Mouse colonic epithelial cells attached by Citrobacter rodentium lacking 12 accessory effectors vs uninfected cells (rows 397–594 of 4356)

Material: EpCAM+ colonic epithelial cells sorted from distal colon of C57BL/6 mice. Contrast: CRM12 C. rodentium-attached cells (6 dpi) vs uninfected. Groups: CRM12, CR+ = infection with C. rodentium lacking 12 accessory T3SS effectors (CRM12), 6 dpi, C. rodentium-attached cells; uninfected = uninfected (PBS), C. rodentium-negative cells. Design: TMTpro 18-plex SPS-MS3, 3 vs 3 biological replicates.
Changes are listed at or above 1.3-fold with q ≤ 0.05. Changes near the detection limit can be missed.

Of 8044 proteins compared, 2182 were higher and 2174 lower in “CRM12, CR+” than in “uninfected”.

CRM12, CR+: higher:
Carbamoyl-phosphate synthase large chain (carB): 7x, 3/3 agree, q=5e-05; Putative molybdenum transport ATP-binding protein (Photorepair protein PhrA) (modF): 7x, 3/3 agree, q=2e-05; Peptidase B (pepB): 7x, 3/3 agree, q=5e-05; Glutamate synthase (NADPH) small subunit (gltD): 7x, 3/3 agree, q=0.0002; DNA-directed RNA polymerase subunit omega (rpoZ): 7x, 3/3 agree, q=4e-05; Glyceraldehyde-3-phosphate dehydrogenase (gapA): 7x, 3/3 agree, q=3e-05; T3SS structural protein EscV (escV): 7x, 3/3 agree, q=4e-05; Chaperone protein HtpG (htpG): 7x, 3/3 agree, q=3e-05; Histidine ABC transporter, substrate-binding periplasmic protein (hisJ): 7x, 3/3 agree, q=5e-05; GTPase Era (era): 7x, 3/3 agree, q=0.0005; Putative FAD-binding oxidase (ROD_13631): 7x, 3/3 agree, q=0.0002; Histidinol dehydrogenase (hisD): 6.9x, 3/3 agree, q=0.0003; Glucose-6-phosphate isomerase (pgi): 6.9x, 3/3 agree, q=4e-05; Putative uroporphyrinogen-III C-methyltransferase (hemX): 6.9x, 3/3 agree, q=0.0001.
Aspartate-semialdehyde dehydrogenase (asd): 6.9x, 3/3 agree, q=0.0002; Elongation factor Tu (tufA): 6.9x, 3/3 agree, q=2e-05; UPF0352 protein ROD_23191 (ROD_23191): 6.9x, 2/2 agree, q=0.0004; Serine--tRNA ligase (serS): 6.9x, 3/3 agree, q=5e-05; Chaperone protein Skp (skp): 6.9x, 3/3 agree, q=0.0003; Transcription termination/antitermination protein NusA (nusA): 6.9x, 3/3 agree, q=6e-05; Selenocysteine-specific elongation factor (selB): 6.9x, 3/3 agree, q=0.0002; Putative zinc-binding dehydrogenase (ROD_15811): 6.9x, 3/3 agree, q=6e-05; Cell shape-determining protein MreB (mreB): 6.9x, 3/3 agree, q=5e-05; Flavodoxin (fldA): 6.9x, 3/3 agree, q=0.0001; Putative rhodanase-like exported protein (ROD_42051): 6.9x, 3/3 agree, q=5e-05; Vitamin B12 transporter BtuB (btuB): 6.9x, 3/3 agree, q=5e-05; Calcium-activated chloride channel regulator 3A-1 (Clca3a1) from Mus musculus: 6.8x, 3/3 agree, q=2e-05; Glutamate synthase (gltB): 6.8x, 3/3 agree, q=5e-05.
Peptidyl-prolyl cis-trans isomerase D (ppiD): 6.8x, 3/3 agree, q=3e-05; DNA-directed RNA polymerase subunit beta' (rpoC): 6.8x, 3/3 agree, q=4e-05; Transcription termination/antitermination protein NusG (nusG): 6.8x, 3/3 agree, q=7e-05; Porphobilinogen deaminase (hemC): 6.8x, 3/3 agree, q=0.0008; Inorganic pyrophosphatase (ppa): 6.8x, 3/3 agree, q=6e-05; UDP-N-acetylmuramate--L-alanyl-gamma-D-glutamyl-meso-2,6-diaminoheptandioate ligase (mpl): 6.8x, 3/3 agree, q=0.0007; Fumarate reductase flavoprotein subunit (frdA): 6.8x, 3/3 agree, q=0.0002; DNA-binding protein HU-beta (hupB): 6.8x, 3/3 agree, q=0.0001; Inner membrane lipoprotein DcrB (dcrB): 6.8x, 3/3 agree, q=0.0003; Sodium-dependent lysophosphatidylcholine symporter 1 (Mfsd2a) from Mus musculus: 6.8x, 3/3 agree, q=6e-05; trimethylamine-N-oxide reductase (torZ): 6.8x, 3/3 agree, q=0.0002; Thiosulphate ABC transporter, substrate-binding protein (cysP): 6.7x, 3/3 agree, q=5e-05; Outer membrane protein X (ompX): 6.7x, 3/3 agree, q=0.0001; Phosphoenolpyruvate-protein phosphotransferase (ptsI): 6.7x, 3/3 agree, q=4e-05.
T3SS effector protein EspG (espG): 6.7x, 3/3 agree, q=9e-05; DNA-binding protein HU-alpha (hupA): 6.7x, 3/3 agree, q=5e-05; KHG/KDPG aldolase (eda): 6.7x, 3/3 agree, q=0.0002; Diguanylate cyclase DosC (yddV): 6.7x, 3/3 agree, q=5e-05; Anthranilate synthase component 1 (trpE): 6.7x, 3/3 agree, q=0.0004; Ferritin-like domain-containing protein (ROD_17471): 6.7x, 3/3 agree, q=0.0001; Hypothetical prophage protein (ROD_47072): 6.6x, 3/3 agree, q=7e-05; Acetyl-coenzyme A carboxylase carboxyl transferase subunit beta (accD): 6.6x, 3/3 agree, q=4e-05; Adenylosuccinate synthetase (purA): 6.6x, 3/3 agree, q=0.0002; Cysteine desulfurase IscS (iscS): 6.6x, 3/3 agree, q=2e-05; Succinate--CoA ligase (sucD): 6.6x, 3/3 agree, q=0.0001; Putative transcription accessory protein (ROD_44171): 6.6x, 3/3 agree, q=0.0002; ATP synthase subunit alpha (atpA): 6.6x, 3/3 agree, q=4e-05; Oncostatin-M-specific receptor subunit beta (Osmr) from Mus musculus: 6.6x, 3/3 agree, q=5e-05.
50S ribosomal protein L24 (rplX): 6.6x, 3/3 agree, q=7e-05; Putative adhesin autotransporter (adcA): 6.6x, 3/3 agree, q=6e-05; Methylenetetrahydrofolate reductase (metF): 6.6x, 3/3 agree, q=7e-05; Outer membrane protein assembly factor BamA (bamA): 6.6x, 3/3 agree, q=8e-05; D-cysteine desulfhydrase (dcyD): 6.6x, 3/3 agree, q=5e-05; Porphyrin biosynthetic protein (hemY): 6.6x, 3/3 agree, q=0.0002; Citrate synthase (gltA): 6.6x, 3/3 agree, q=4e-05; Polyribonucleotide nucleotidyltransferase (pnp): 6.6x, 3/3 agree, q=5e-05; Protein translocase subunit SecA (secA): 6.5x, 3/3 agree, q=0.0001; Tyrosine--tRNA ligase (tyrS): 6.5x, 3/3 agree, q=0.0002; Cold shock-like protein CspC (cspC): 6.5x, 3/3 agree, q=4e-05; Fumarate reductase iron-sulfur subunit (frdB): 6.5x, 3/3 agree, q=5e-05; Aminotransferase (aspC): 6.5x, 3/3 agree, q=4e-05; Carbonic anhydrase (can): 6.5x, 3/3 agree, q=0.0003.
Lipopolysaccharide core biosynthesis protein RfaS (rfaS): 6.5x, 3/3 agree, q=5e-05; Iron-sulfur cluster assembly scaffold protein IscU (nifU): 6.5x, 3/3 agree, q=3e-05; Peptidase_M3 domain-containing protein (ROD_15301): 6.5x, 3/3 agree, q=0.0004; Trigger factor (tig): 6.5x, 3/3 agree, q=4e-05; Elongation factor 4 (lepA): 6.5x, 3/3 agree, q=6e-05; Cell division protein FtsZ (ftsZ): 6.5x, 3/3 agree, q=6e-05; S-(hydroxymethyl)glutathione dehydrogenase (adhC): 6.5x, 3/3 agree, q=2e-05; Bifunctional aspartokinase/homoserine dehydrogenase (metL): 6.5x, 3/3 agree, q=3e-05; Glycine--tRNA ligase beta subunit (glyS): 6.5x, 3/3 agree, q=0.0001; Outer membrane protein assembly factor BamB (bamB): 6.5x, 3/3 agree, q=5e-05; Aldehyde-alcohol dehydrogenase (adhE): 6.5x, 3/3 agree, q=2e-05; Adenylate kinase (adk): 6.4x, 3/3 agree, q=9e-05; Chaperone protein ClpB (clpB): 6.4x, 3/3 agree, q=2e-05; 50S ribosomal protein L17 (rplQ): 6.4x, 3/3 agree, q=0.0002.
Putative glutathione S-transferase (ROD_08441): 6.4x, 3/3 agree, q=4e-05; Multifunctional fusion protein (trpC): 6.4x, 3/3 agree, q=0.0004; Phosphoserine aminotransferase (serC): 6.4x, 3/3 agree, q=2e-05; Putative membrane protein (ROD_31361): 6.4x, 2/2 agree, q=0.0006; ATP-dependent RNA helicase DeaD (deaD): 6.4x, 3/3 agree, q=5e-05; 50S ribosomal protein L2 (rplB): 6.4x, 3/3 agree, q=5e-05; 4-hydroxy-tetrahydrodipicolinate synthase (dapA): 6.4x, 3/3 agree, q=9e-05; 30S ribosomal protein S5 (rpsE): 6.4x, 3/3 agree, q=5e-05; 50S ribosomal protein L11 (rplK): 6.4x, 3/3 agree, q=3e-05; Putative short chain dehydrogenase (ROD_35531): 6.4x, 3/3 agree, q=5e-05; 50S ribosomal protein L5 (rplE): 6.3x, 3/3 agree, q=4e-05; GTP cyclohydrolase 1 (folE): 6.3x, 3/3 agree, q=0.0002; Acyl carrier protein (acpP): 6.3x, 3/3 agree, q=9e-05; Aspartate--ammonia ligase (asnA): 6.3x, 3/3 agree, q=4e-05.
S-ribosylhomocysteine lyase (luxS): 6.3x, 3/3 agree, q=9e-05.

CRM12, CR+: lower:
Ras-related protein Rap-2a (Rap2a): 2.7x, 3/3 agree, q=7e-05; Methyltransferase-like 26 (Mettl26): 2.7x, 3/3 agree, q=5e-05; Dual specificity mitogen-activated protein kinase kinase 2 (Map2k2): 2.7x, 3/3 agree, q=6e-05; Phosphoglucomutase-1 (Pgm1): 2.7x, 3/3 agree, q=4e-05; Cytoplasmic aconitate hydratase (Aco1): 2.7x, 3/3 agree, q=4e-05; TSC22 domain family protein 4 (Tsc22d4): 2.7x, 3/3 agree, q=6e-05; Alpha-mannosidase 2C1 (Man2c1): 2.7x, 3/3 agree, q=0.0007; Damage-control phosphatase ARMT1 (Armt1): 2.7x, 3/3 agree, q=0.0001.
Phosphatidylethanolamine-binding protein 1 (Pebp1): 2.7x, 3/3 agree, q=0.0003; Glutathione S-transferase P 1 (Gstp1): 2.7x, 3/3 agree, q=5e-05; BolA-like protein 2 (Bola2): 2.7x, 3/3 agree, q=0.0001; Selenide, water dikinase 2 (Sephs2): 2.7x, 3/3 agree, q=0.0009; ADP-ribosylation factor 6 (Arf6): 2.7x, 3/3 agree, q=6e-05; Nicotinamide phosphoribosyltransferase (Nampt): 2.7x, 3/3 agree, q=5e-05; Cystatin-B (Cstb): 2.7x, 3/3 agree, q=3e-05; LIM and SH3 domain protein 1 (Lasp1): 2.7x, 3/3 agree, q=3e-05.
Protein kinase C alpha type (Prkca): 2.7x, 3/3 agree, q=5e-05; Carboxymethylenebutenolidase homolog (Cmbl): 2.7x, 3/3 agree, q=4e-05; A-kinase anchor protein 10, mitochondrial (Akap10): 2.7x, 3/3 agree, q=0.0002; 4-aminobutyrate aminotransferase, mitochondrial (Abat): 2.7x, 3/3 agree, q=4e-05; Coiled-coil domain-containing protein 6 (Ccdc6): 2.7x, 3/3 agree, q=4e-05; Tetratricopeptide repeat protein 38 (Ttc38): 2.7x, 3/3 agree, q=4e-05; ATP-dependent 6-phosphofructokinase, liver type (Pfkl): 2.7x, 3/3 agree, q=9e-05; DNA fragmentation factor subunit beta (Dffb): 2.7x, 3/3 agree, q=0.0008.
Pyruvate kinase PKLR (Pklr): 2.7x, 3/3 agree, q=4e-05; Calcineurin B homologous protein 2 (Chp2): 2.7x, 3/3 agree, q=6e-05; Sorting nexin-15 (Snx15): 2.7x, 3/3 agree, q=0.0008; Chloride intracellular channel protein 1 (Clic1): 2.6x, 3/3 agree, q=7e-05; Protein WWC2 (Wwc2): 2.6x, 3/3 agree, q=0.001; Tubulin alpha-4A chain (Tuba4a): 2.6x, 3/3 agree, q=3e-05; HCLS1-binding protein 3 (Hs1bp3): 2.6x, 3/3 agree, q=0.0001; Adapter molecule crk (Crk): 2.6x, 3/3 agree, q=0.0002.
SH2/SH3 adapter protein Nck1 (Nck1): 2.6x, 3/3 agree, q=7e-05; Mannose-6-phosphate isomerase (Mpi): 2.6x, 3/3 agree, q=7e-05; Polypyrimidine tract-binding protein 3 (Ptbp3): 2.6x, 3/3 agree, q=0.0002; Glutathione S-transferase theta-1 (Gstt1): 2.6x, 3/3 agree, q=7e-05; Galectin-4 (Lgals4): 2.6x, 3/3 agree, q=0.0002; Nuclear receptor ROR-gamma (Rorc): 2.6x, 3/3 agree, q=0.0001; Type I iodothyronine deiodinase (Dio1): 2.6x, 3/3 agree, q=0.0002; FH1/FH2 domain-containing protein 1 (Fhod1): 2.6x, 3/3 agree, q=8e-05.
NAD(P)H dehydrogenase [quinone] 1 (Nqo1): 2.6x, 3/3 agree, q=4e-05; Adenylosuccinate lyase (Adsl): 2.6x, 3/3 agree, q=0.0001; Gamma-glutamyl hydrolase (Ggh): 2.6x, 3/3 agree, q=7e-05; Rho GTPase-activating protein 1 (Arhgap1): 2.6x, 3/3 agree, q=7e-05; Sphingosine kinase 2 (Sphk2): 2.6x, 3/3 agree, q=0.0001; Prostaglandin E synthase 3 (Ptges3): 2.6x, 3/3 agree, q=5e-05; Eukaryotic translation initiation factor 4 gamma 2 (Eif4g2): 2.6x, 3/3 agree, q=5e-05; DENN domain-containing protein 1B (Dennd1b): 2.6x, 3/3 agree, q=0.0001.
Protein S100-A13 (S100a13): 2.6x, 3/3 agree, q=0.0004; Glutathione peroxidase 1 (Gpx1): 2.6x, 3/3 agree, q=5e-05; Protein BRICK1 (Brk1): 2.6x, 3/3 agree, q=5e-05; Guanine nucleotide exchange factor MSS4 (Rabif): 2.5x, 3/3 agree, q=0.0003; Interferon-induced helicase C domain-containing protein 1 (Ifih1): 2.5x, 3/3 agree, q=0.0002; Myotrophin (Mtpn): 2.5x, 3/3 agree, q=4e-05; Rap guanine nucleotide exchange factor-like 1 (Rapgefl1): 2.5x, 3/3 agree, q=0.0004; Tripartite motif-containing protein 30A (Trim30a): 2.5x, 3/3 agree, q=0.002.
Ashwin (Q922M7): 2.5x, 3/3 agree, q=0.0004; Dual specificity mitogen-activated protein kinase kinase 6 (Map2k6): 2.5x, 3/3 agree, q=4e-05; Vacuolar protein sorting-associated protein 26C (Vps26c): 2.5x, 3/3 agree, q=0.0001; Density-regulated protein (Denr): 2.5x, 3/3 agree, q=5e-05; Copper homeostasis protein cutC homolog (Cutc): 2.5x, 3/3 agree, q=0.0001; Glutathione S-transferase Mu 1 (Gstm1): 2.5x, 3/3 agree, q=4e-05; Tyrosine-protein phosphatase non-receptor type 6 (Ptpn6): 2.5x, 3/3 agree, q=4e-05; Epidermal growth factor receptor kinase substrate 8-like protein 2 (Eps8l2): 2.5x, 3/3 agree, q=4e-05.
Phosphoglycerate kinase 1 (Pgk1): 2.5x, 3/3 agree, q=4e-05; Mitochondrial coenzyme A transporter SLC25A42 (Slc25a42): 2.5x, 3/3 agree, q=6e-05; Radixin (Rdx): 2.5x, 3/3 agree, q=9e-05; Glucose-6-phosphate isomerase (Gpi): 2.5x, 3/3 agree, q=5e-05; Tyrosine-protein phosphatase non-receptor type 9 (Ptpn9): 2.5x, 3/3 agree, q=0.0003; Tryptophan--tRNA ligase, cytoplasmic (Wars1): 2.5x, 3/3 agree, q=3e-05; Argininosuccinate lyase (Asl): 2.5x, 3/3 agree, q=5e-05; UDP-glucose 4-epimerase (Gale): 2.5x, 3/3 agree, q=3e-05.
Caspase-1 (Casp1): 2.5x, 3/3 agree, q=9e-05; VPS35 endosomal protein-sorting factor-like (Vps35l): 2.5x, 3/3 agree, q=5e-05; Brefeldin A-inhibited guanine nucleotide-exchange protein 1 (Arfgef1): 2.5x, 3/3 agree, q=5e-05; Cytosolic endo-beta-N-acetylglucosaminidase (Engase): 2.5x, 3/3 agree, q=5e-05; Carotenoid-cleaving dioxygenase, mitochondrial (Bco2): 2.5x, 3/3 agree, q=5e-05; Cyclin-dependent kinase 5 (Cdk5): 2.5x, 3/3 agree, q=7e-05; Serine/threonine-protein kinase PAK 2 (Pak2): 2.5x, 3/3 agree, q=5e-05; F-box/LRR-repeat protein 8 (Fbxl8): 2.4x, 3/3 agree, q=0.0001.
Coiled-coil domain-containing protein 9 (Ccdc9): 2.4x, 3/3 agree, q=0.003; L-lactate dehydrogenase A chain (Ldha): 2.4x, 3/3 agree, q=5e-05; Galactokinase (Galk1): 2.4x, 3/3 agree, q=8e-05; Ethanolamine-phosphate cytidylyltransferase (Pcyt2): 2.4x, 3/3 agree, q=0.0002; UBX domain-containing protein 1 (Ubxn1): 2.4x, 3/3 agree, q=0.0001; Meprin A subunit alpha (Mep1a): 2.4x, 3/3 agree, q=6e-05; Profilin-1 (Pfn1): 2.4x, 3/3 agree, q=5e-05; Phosphatidylinositol transfer protein alpha isoform (Pitpna): 2.4x, 3/3 agree, q=4e-05.
Acyl-protein thioesterase 2 (Lypla2): 2.4x, 3/3 agree, q=4e-05; Endophilin-A1 (Sh3gl2): 2.4x, 3/3 agree, q=9e-05; Glutathione synthetase (Gss): 2.4x, 3/3 agree, q=3e-05; Dual specificity protein phosphatase 3 (Dusp3): 2.4x, 3/3 agree, q=7e-05; Aminopeptidase B (Rnpep): 2.4x, 3/3 agree, q=0.0002; Steryl-sulfatase (Sts): 2.4x, 3/3 agree, q=0.0008; Baculoviral IAP repeat-containing protein 2 (Birc2): 2.4x, 3/3 agree, q=0.004; E3 ubiquitin-protein ligase ARIH2 (Arih2): 2.4x, 3/3 agree, q=0.0001.
Serine/threonine-protein phosphatase 5 (Ppp5c): 2.4x, 3/3 agree, q=6e-05; Ubiquitin-conjugating enzyme E2 L3 (Ube2l3): 2.4x, 3/3 agree, q=5e-05; 14 kDa phosphohistidine phosphatase (Phpt1): 2.4x, 3/3 agree, q=0.0002.